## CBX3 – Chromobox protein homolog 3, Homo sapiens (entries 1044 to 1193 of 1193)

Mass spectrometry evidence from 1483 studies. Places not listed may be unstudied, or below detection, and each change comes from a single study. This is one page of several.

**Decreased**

  human cerebral organoids derived from stem cells; day 120 vs day 0 of differentiation: 1.8× (n=4)
  cortical neurons differentiated from human induced pluripotent stem cells vs neural progenitor cells differentiated from human induced pluripotent stem cells; neurons vs neural progenitor cells: 2× (n=6)
  10-week cortical organoids differentiated from human induced pluripotent stem cells vs human induced pluripotent stem cells (UCLiOO017-A-1 line); cortical organoids (IDMA medium) vs undifferentiated iPSCs: 3.2× (n=3)
  10-week cortical organoids differentiated from human induced pluripotent stem cells vs human induced pluripotent stem cells (UCLiOO017-A-1 line); cortical organoids (BrainPhys medium) vs undifferentiated iPSCs: 4.8× (n=3)
  human neural stem cells differentiated in culture for 14 days vs human neural stem cells in culture; 14 days of differentiation (PBS) vs undifferentiated: 1.6× (n=3)
  human neocortex-derived neuroepithelial stem cell cultures; 30 days of differentiation vs undifferentiated stem cells: 1.9× (n=3)
  human neocortex-derived neuroepithelial stem cell cultures; 60 days of differentiation vs undifferentiated stem cells: 4.2× (n=3)
  human neocortex-derived neuroepithelial stem cell cultures; 90 days of differentiation vs undifferentiated stem cells: 2.9× (n=3)
  human neocortex-derived neuroepithelial stem cell cultures; 120 days of differentiation vs undifferentiated stem cells: 2.1× (n=2)
  human HCC827 lung adenocarcinoma cells; gefitinib-resistant HCC827/GR vs parental HCC827: 1.8× (n=3)
  human HEK293T cells; MG132 vs DMSO in cysteine-free medium: 1.7× (n=4)
  lysosomes purified from human HEK293T cells; LYSET knockout vs wild type: 3× (n=3)
  human induced pluripotent stem cells undergoing hepatogenic differentiation; day 12 of hepatogenic differentiation vs day 0 undifferentiated: 2× (n=4)
  human induced pluripotent stem cells undergoing hepatogenic differentiation; day 12 of HC3X differentiation vs day 0 undifferentiated: 3× (n=4)
  human induced pluripotent stem cells undergoing hepatogenic differentiation; day 20 of HC3X differentiation vs day 0 undifferentiated: 3.6× (n=4)
  human HT29 colorectal cancer cells; PHD2 and GSTP1 double knockout vs control: 1.7× (n=3)
  human hTERT RPE-1 retinal pigment epithelial cells; ionizing radiation-induced senescence vs proliferating cells: 3.2× (n=4)
  human imBMEP-A immortalized bone marrow erythroid progenitor cells; day 7 vs day 0 of differentiation: 2.3× (n=8)
  NP-40-soluble fraction of human IMR90 lung fibroblasts; replicative senescent vs proliferative: 1.6× (n=4)
  total lysate of human IMR90 lung fibroblasts; replicative senescent vs proliferative: 1.5× (n=4)
  human hiPSC-derived Ngn2-induced neurons vs human hiPSCs; Ngn2-induced neurons (18 days) vs hiPSCs: 8.1× (n=2)
  H9 human embryonic stem cells differentiating into induced neurons by NGN2 induction; day 1 vs day 0 of neuronal differentiation: 1.7× (n=2)
  H9 human embryonic stem cells differentiating into induced neurons by NGN2 induction; day 2 vs day 0 of neuronal differentiation: 1.8× (n=2)
  H9 human embryonic stem cells differentiating into induced neurons by NGN2 induction; day 4 vs day 0 of neuronal differentiation: 2.8× (n=2)
  H9 human embryonic stem cells differentiating into induced neurons by NGN2 induction; day 6 vs day 0 of neuronal differentiation: 3.2× (n=2); this study has 3 more such comparisons
  human iPSC-derived NGN2-induced glial-free excitatory neurons (igNeurons) differentiated from iPSCs; 9 days of differentiation vs undifferentiated iPSCs: 1.9× (n=3)
  human iPSC-derived NGN2-induced glial-free excitatory neurons (igNeurons) differentiated from iPSCs; day 40 neurons vs undifferentiated iPSCs: 4.6× (n=3)
  human iPSC-derived cells carrying doxycycline-inducible NGN2, cultured feeder-free; day 7 of neuronal induction vs undifferentiated iPSCs: 2.3× (n=3)
  human iPSC-derived cells carrying doxycycline-inducible NGN2, cultured feeder-free; day 14 of neuronal induction vs undifferentiated iPSCs: 2.6× (n=3)
  human iPSC-derived cardiomyocytes; day 60 vs day 5 of maturation, wild type: 2.9× (n=3)
  human iPSC-derived cardiomyocytes; day 60 vs day 5 of maturation, cTnC D65A mutant: 2.6× (n=3)
  human iPSC-derived endothelial cells vs human induced pluripotent stem cells; iPSC-derived endothelial cells (day 21) vs undifferentiated iPSCs: 2.8× (n=3)
  human KOLF2.1J iPSCs differentiated into neurons in culture; day 10 of neuronal differentiation vs undifferentiated iPSCs: 1.9× (n=5)
  human KOLF2.1J iPSCs differentiated into neurons in culture; day 14 of neuronal differentiation vs undifferentiated iPSCs: 2.3× (n=5)
  human KOLF2.1J iPSCs differentiated into neurons in culture; day 21 of neuronal differentiation vs undifferentiated iPSCs: 2.8× (n=5)
  human KOLF2.1J iPSCs differentiated into neurons in culture; day 28 of neuronal differentiation vs undifferentiated iPSCs: 3× (n=5)
  human Ff-I01 iPSCs differentiated into hepatocyte-like cells in 2D culture; day 4 of differentiation vs day 0 iPSCs: 1.5× (n=2)
  human Ff-I01 iPSCs differentiated into hepatocyte-like cells in 2D culture; day 11 of differentiation vs day 0 iPSCs: 1.4× (n=3)
  human Ff-I01 iPSCs differentiated into hepatocyte-like cells in 2D culture; day 13 of differentiation vs day 0 iPSCs: 2× (n=3)
  human Ff-I01 iPSCs differentiated into hepatocyte-like cells in 2D culture; day 17 of differentiation vs day 0 iPSCs: 3.1× (n=2)
  human Ff-I01 iPSCs differentiated into hepatocyte-like cells in 2D culture; day 21 of differentiation vs day 0 iPSCs: 4.2× (n=3)
  human jejunal enteroids derived from adult stem cells; apical-out suspension culture vs Matrigel culture, both in differentiation medium for 6 days: 1.8× (n=4)
  lysosomes isolated by Lyso-IP from human K562 CRISPRi cells (total lysosomal extract); MYLIP knockdown vs non-targeting control: 2.1× (n=3)
  lysosomes isolated by Lyso-IP from human K562 CRISPRi cells (total lysosomal extract); ATP6V1E1 knockdown vs non-targeting control: 3.3× (n=3)
  human K562 chronic myeloid leukemia cells and their imatinib-resistant derivative ImR; imatinib-resistant ImR vs parental K562, both drug-free: 1.5× (n=4)
  immortalized human KM155C25 skeletal muscle satellite cells; differentiation day 3 (72 h) vs proliferating myoblasts (day -1): 1.3× (n=3)
  immortalized human KM155C25 skeletal muscle satellite cells; differentiation day 4 (96 h) vs proliferating myoblasts (day -1): 1.5× (n=3)
  fresh-frozen tumour tissue from patients with liver or bile duct cancers; hepatocellular carcinoma vs intrahepatic cholangiocarcinoma on normal liver: 3.1× (n=6)
  human LNCaP prostate cancer cells grown as 3D organoids in matrix; apalutamide-resistant vs parental: 1.8× (n=4)
  human LUHMES cells differentiated towards neurons in culture; day 15 of differentiation vs day 0, wild type: 1.6× (n=3)
  human MCF-7 breast cancer cells; FGF2 (24 h) vs control: 1.5× (n=3)
  human MCF-7 breast cancer cells; FGF4 (24 h) vs control: 1.6× (n=3)
  human MCF7 breast cancer cells; tamoxifen-resistant (TAMR) vs parental, both serum-starved and unstimulated: 1.8× (n=3)
  human MCF7 breast cancer cells; tamoxifen-resistant (TAMR) cells with 4-hydroxytamoxifen vs parental cells in normal medium: 1.8× (n=3)
  human MDA-MB-231 breast cancer cells; CD44 siRNA knockdown vs control: 1.4× (n=3)
  human MDA-MB-231 breast cancer cells; palbociclib (7 days) vs DMSO, in serum-containing medium: 2.7× (n=2)
  human MDA-MB-231 breast cancer cells; palbociclib (7 days) vs DMSO, serum-free medium for the last 24 h: 2.1× (n=3)
  human MHH-ES-1 Ewing sarcoma cells with doxycycline-inducible EWSR1-FLI1 shRNA; doxycycline-induced EWSR1-FLI1 knockdown vs untreated: 1.6× (n=3)
  iPSC-derived neural stem cells from human donors; 3D neurosphere culture vs 2D monolayer culture: 1.4× (n=5)
  pancreatic cells differentiated in vitro from human embryonic stem cell line HUES8; day 59 duct-like organoids vs day 13 pancreatic progenitors: 1.4× (n=3)
  human RC-K8 lymphoma cell clones; ZNF217 knockout vs wild type: 1.7× (n=4)
  human ReNcell neural stem cells differentiated into neurons; day 3 vs day 0 of neuronal induction, 2D culture: 1.7× (n=2)
  human ReNcell neural stem cells differentiated into neurons; day 8 vs day 0 of neuronal induction, 2D culture: 1.9× (n=2)
  human ReNcell neural stem cells differentiated into neurons; day 18 vs day 0 of neuronal induction, 2D culture: 2.6× (n=2)
  human ReNcell neural stem cells differentiated into neurons; day 3 vs day 0 of neuronal induction, 3D culture: 1.4× (n=2); this study has 2 more such comparisons
  human RPE1 cells arrested in G1 with palbociclib; palbociclib alone (enlarged) vs palbociclib plus Torin1 for 6 days: 1.4× (n=3)
  human RPE1 cells arrested in G1 with palbociclib; enlarged cells vs contact-inhibited cells, both in palbociclib for 6 days: 1.4× (n=3)
  human SH-SY5Y neuroblastoma cells; differentiation for 10 days vs undifferentiated, wild type: 1.8× (n=3)
  human SKOV3 ovarian cancer cells; PIK3R2 siRNA vs nonspecific siRNA: 1.6× (n=3)
  human SW620 colorectal adenocarcinoma cells vs human SW480 colorectal adenocarcinoma cells; SW620 vs SW480 cells: 1.5× (n=3)
  formalin-fixed paraffin-embedded testis biopsies from men with azoospermia; Sertoli cell only syndrome vs obstructive azoospermia with normal spermatogenesis: 1.5× (n=9)
  human THP-1 cells; Semliki Forest virus infection vs mock: 1.6× (n=4)
  culture supernatant of human THP-1 cells; TNF plus cycloheximide (4 h) vs before treatment: 1.7× (n=4)
  PMA-differentiated human THP-1 macrophages vs human THP-1 cells; PMA-differentiated M0 macrophages vs undifferentiated THP-1 monocytes: 2.1× (n=3)
  human WI-38 fibroblast cells; aging vs control: 3.2×

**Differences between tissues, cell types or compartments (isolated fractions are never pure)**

  Homo sapiens; embryonal carcinoma cells vs foreskin fibroblasts: 3.2× higher (n=3)
  guanidine-HCl extracts of thoracic aortic aneurysm tissue from patients; anion exchange early peak vs protein extract: 7.7× higher (n=3)
  Homo sapiens culture medium; CAF secretome vs colorectal cancer cell secretome: 2.2× lower (n=9)
  Homo sapiens; cancer-associated fibroblasts vs cancer cell lines: 2.6× lower (n=3)
  Homo sapiens cultured cells; nucleus vs cytoplasm in mock-infected cells: 19× higher (n=4)
  Homo sapiens; embryonic stem cells vs foreskin fibroblasts: 2.8× higher (n=3)
  laser-capture microdissected formalin-fixed lung tissue from humans; epithelium overlying fibroblastic foci vs IPF alveoli: 1.7× higher (n=11)
  Homo sapiens; fibroblasts vs embryonic stem cells: 1.6× lower (n=3)
  Homo sapiens; fibroblasts vs iPSCs: 2× lower (n=3)
  Homo sapiens; foreskin fibroblasts vs H9 embryonic stem cells: 1.7× lower (n=3)
  Homo sapiens; foreskin fibroblasts vs HS980 embryonic stem cells: 1.9× lower (n=3)
  Homo sapiens foreskin fibroblasts; nuclear vs cytoplasmic fraction, mock-infected: 3.1× higher (n=3)
  Homo sapiens HEK293F cells; nuclear fraction vs cytoplasmic fraction: 13× higher (n=4)
  human HEK293T cells expressing cleavable epitope-tagged SEC61b; microsomes vs cell lysate: 2.3× lower (n=3)
  Homo sapiens; HepG2 cells vs PH5CH hepatocytes: 2× lower (n=3)
  Homo sapiens; HLE cells vs PH5CH hepatocytes: 1.6× lower (n=3)
  Homo sapiens; HT-29 cells vs iPSCs: 1.6× higher (n=3)
  Homo sapiens; HUVECs vs iPSCs: 2.5× lower (n=3)
  Homo sapiens iPSC-derived cortical neurons; neurites vs somata, wild-type ZNF804A: 2.4× lower (n=5)
  sorted cells of the IDH1-mutant astrocytoma-derived line LGG275 after growth factor withdrawal; CD44-negative GLAST-negative oligodendrocyte-like cells vs CD44-positive GLAST-positive astrocyte-like cells: 2.1× higher (n=3)
  Homo sapiens; liver sinusoidal endothelial cells vs hepatocytes: 3.3× higher (n=3)
  laser-microdissected formalin-fixed paraffin-embedded lung sections from people with idiopathic pulmonary fibrosis; blood vessels vs alveoli: 3.2× higher (n=3)
  extracellular vesicles from human MDA-MB-231 breast cancer cells; MoVes vs small EVs: 2.9× lower (n=3)
  human neural stem cells; nucleus vs whole cell input: 3.7× higher (n=4)
  human neural stem cells; nucleus vs cytosol: 8.3× higher (n=4)
  Homo sapiens; stroma vs tumor epithelium: 3.4× lower (n=15)
  Homo sapiens; PC3 vs 22RV1 cells, both vehicle controls in full medium: 1.7× lower (n=2)
  human SW480 colorectal cancer cells; large extracellular vesicles vs cell lysate: 100× lower (n=3)
  human SW480 colorectal cancer cells; small membrane-bound remnants vs cell lysate: 21× lower (n=3)
  human SW620 colorectal cancer cells; large extracellular vesicles vs cell lysate: 45× lower (n=3)
  human SW620 colorectal cancer cells; small membrane-bound remnants vs cell lysate: 31× lower (n=3)
  Homo sapiens trophectoderm stem cells; extruded nanovesicles vs whole cell lysate: 9.8× lower (n=5)

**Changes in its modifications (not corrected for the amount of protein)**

  K10 acetylation (Q13185): human HAP1 cells; MS-275 (3 µM, 24 h) vs untreated: 1.3× higher (n=3)
  K103 acetylation (Q13185): human HAP1 cells; HDAC3 knockout with catalytically inactive HDAC3 vs wild type: 1.5× higher (n=3)
  K5 acetylation (Q13185): human JJN3 multiple myeloma cells; KANSL2 knockout vs wild type: 1.3× higher (n=4)
  S176 phosphorylation (Q13185): human ACHN kidney cancer cells with scrambled shRNA; ionizing irradiation vs not irradiated, scrambled shRNA: 2.5× higher (n=4)
  S176 phosphorylation (Q13185): human ACHN kidney cancer cells with RICTOR shRNA; ionizing irradiation vs not irradiated, RICTOR knockdown: 2.7× higher (n=4)
  S176 phosphorylation (Q13185): human BE(2)-C MYCN-amplified neuroblastoma cells; MitoQ vs untreated: 13× higher (n=3)
  S176 phosphorylation (Q13185): human BE(2)-C MYCN-amplified neuroblastoma cells; vincristine vs untreated: 5.6× higher (n=3)
  S176 phosphorylation (Q13185): human Jurkat T cells; activation for 15 min vs unstimulated: 1.6× higher (n=3)
  S176 phosphorylation (Q13185): human Jurkat T cells; activation for 6 h vs unstimulated: 3.7× higher (n=3)
  S176 phosphorylation (Q13185): human Jurkat T cells; activation for 18 h vs unstimulated: 2.5× higher (n=3)
  S176 phosphorylation (Q13185): human MIA PaCa-2 pancreatic cancer cells grown in 3D ultra-low adherence culture; ARS-1620 (24 h) vs DMSO: 4× higher (n=3)
  S176 phosphorylation (Q13185): human MIA PaCa-2 pancreatic cancer cells; MRTX1257 (24 h) vs DMSO: 3.4× higher (n=4)
  S176 phosphorylation (Q13185): human OVCAR5 ovarian cancer cells; cisplatin for 24 h vs untreated, V5-CT45 cells: 2.1× lower (n=4)
  S176 phosphorylation (Q13185): differentiated human SGBS adipocytes at day 12 vs human SGBS preadipocytes; differentiated adipocytes (solvent) vs preadipocytes: 2.2× higher (n=4)
  S176 phosphorylation (Q13185): human SW837 colorectal cancer cells; MRTX1257 (72 h) vs DMSO: 2× lower (n=4)
  S176 phosphorylation (Q13185): human U251 glioblastoma cells; 10 µM ALGERNON (72 h) vs untreated: 1.5× lower (n=4)
  S176 phosphorylation (Q13185): human U2OS osteosarcoma cells; ionizing irradiation vs untreated, urea lysis: 6.6× higher (n=3)
  S176 phosphorylation (Q13185): human U2OS osteosarcoma cells; ionizing irradiation vs untreated, RNA-Bee lysis: 9.6× higher (n=3)
  S93 phosphorylation (Q13185): human 59M ovarian cancer cells; CT45 siRNA vs control siRNA, untreated: 2.9× higher (n=4)
  S93 phosphorylation (Q13185): human 59M ovarian cancer cells; CT45 siRNA vs control siRNA, carboplatin: 2.1× higher (n=4)
  S93 phosphorylation (Q13185): washed blood platelets from healthy adult volunteers; CRP-XL (10 µg/ml, 5 min) vs resting: 1.8× higher (n=5)
  S93 phosphorylation (Q13185): human NCI-H358 lung cancer cells; MRTX1257 (24 h) vs DMSO: 1.7× lower (n=4)
  S93 phosphorylation (Q13185): human HaCaT cells; 10% serum (10 min) vs untreated: 4.1× lower (n=4)
  S93 phosphorylation (Q13185): human MIA PaCa-2 pancreatic cancer cells; MRTX1257 (24 h) vs DMSO: 1.3× lower (n=4)
  S93 phosphorylation (Q13185): human RPE1 epithelial cells; DYRK1B-SFB overexpression (doxycycline, 36 h) vs DYRK1B control line: 1.5× lower (n=2)
  S93 phosphorylation (Q13185): human RPE-1 retinal pigment epithelial cells; DYRK1A(WT)-SFB overexpression vs parental: 1.6× lower (n=4)
  S93 phosphorylation (Q13185): human RPE-1 retinal pigment epithelial cells; kinase-dead DYRK1A(K188R)-SFB vs wild-type DYRK1A-SFB overexpression: 1.7× higher (n=4)
  S93 phosphorylation (Q13185): human SW837 colorectal cancer cells; MRTX1257 (24 h) vs DMSO: 1.4× lower (n=4)
  S93 phosphorylation (Q13185): human SW837 colorectal cancer cells; MRTX1257 (72 h) vs DMSO: 2.9× lower (n=4)
  S95 phosphorylation (Q13185): human NCI-H358 lung cancer cells; MRTX1257 (24 h) vs DMSO: 1.3× higher (n=4)
  S95 phosphorylation (Q13185): human NCI-H358 lung cancer cells; MRTX1257 (72 h) vs DMSO: 1.5× higher (n=4)
  S95 phosphorylation (Q13185): human Jurkat T cells; activation for 18 h vs unstimulated: 2.1× higher (n=3)
  S95 phosphorylation (Q13185): human retinal pigment epithelial cells; okadaic acid vs untreated: 1.4× lower (n=3)
  S95 phosphorylation (Q13185): human SW837 colorectal cancer cells; MRTX1257 (24 h) vs DMSO: 1.7× lower (n=4)
  S95 phosphorylation (Q13185): human SW837 colorectal cancer cells; MRTX1257 (72 h) vs DMSO: 1.4× lower (n=4)
  S97 phosphorylation (Q13185): human NCI-H358 lung cancer cells; MRTX1257 (72 h) vs DMSO: 1.5× higher (n=4)
  S97 phosphorylation (Q13185): human Jurkat T cells; activation for 18 h vs unstimulated: 1.9× higher (n=3)
  S97 phosphorylation (Q13185): human pluripotent stem cells differentiating into cerebral organoids; 8 days vs 0 min of differentiation: 1.3× lower (n=4)
  S99 phosphorylation (Q13185): human 59M ovarian cancer cells; CT45 siRNA vs control siRNA, untreated: 2.4× higher (n=4)
  S99 phosphorylation (Q13185): human NCI-H358 lung cancer cells; MRTX1257 (24 h) vs DMSO: 1.4× higher (n=4)
  S99 phosphorylation (Q13185): human OVCAR5 ovarian cancer cells; cisplatin for 24 h vs untreated, V5 control cells: 2.9× higher (n=4)
  S99 phosphorylation (Q13185): human OVCAR5 ovarian cancer cells; cisplatin for 24 h vs untreated, V5-CT45 cells: 2.5× higher (n=4)
  S99 phosphorylation (Q13185): human retinal pigment epithelial cells; okadaic acid vs untreated: 1.3× lower (n=3)